TMEM201 Transmembrane protein 201 in Bos taurus

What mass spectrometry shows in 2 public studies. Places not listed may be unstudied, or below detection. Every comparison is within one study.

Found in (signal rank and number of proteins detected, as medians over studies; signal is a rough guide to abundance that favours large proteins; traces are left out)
- granulosa cells [no. 2300 of 4100 (1 study)]
- myoblasts [no. 2900 of 4800 (1 study)]

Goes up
- primary bovine myoblast lines derived from skeletal muscle and expanded in culture; conventional differentiation medium vs undifferentiated myoblasts in myoblast medium: 1.7× (n=2)